KIAA0408 (Uncharacterized protein KIAA0408), Homo sapiens

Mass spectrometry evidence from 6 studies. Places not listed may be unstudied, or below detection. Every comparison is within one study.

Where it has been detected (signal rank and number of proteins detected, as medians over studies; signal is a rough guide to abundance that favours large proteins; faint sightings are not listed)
• macrophages | #1100 of 3900 (1 study)
• subcutaneous adipose tissue | #2900 of 4800 (2 studies, 2400 to 3400)

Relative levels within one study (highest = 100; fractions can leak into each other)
• adipocytes 100, white adipose tissue 50

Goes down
• squamous cell carcinoma vs adenocarcinoma [early-stage non-small cell lung cancer tumours]: 1.5-fold (n=32)
• large cell carcinoma vs adenocarcinoma [early-stage non-small cell lung cancer tumours]: 1.6-fold (n=22)
• rosiglitazone vs DMSO (8 days) [in vitro differentiated human SGBS adipocytes]: 1.7-fold (n=3)
• 10 µM TBBPA vs DMSO (8 days) [in vitro differentiated human SGBS adipocytes]: 7.3-fold (n=4)
• 10 µM TBBPS vs DMSO (8 days) [in vitro differentiated human SGBS adipocytes]: 1.9-fold (n=4)
• 10 µM TCBPA vs DMSO (8 days) [in vitro differentiated human SGBS adipocytes]: 2.6-fold (n=4)
• 10 µM TCBPS vs DMSO (8 days) [in vitro differentiated human SGBS adipocytes]: 1.7-fold (n=4)

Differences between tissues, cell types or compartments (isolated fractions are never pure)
• primary adipocytes vs stromal vascular fraction [Homo sapiens]: quantified only in Primary adipocytes (n=7)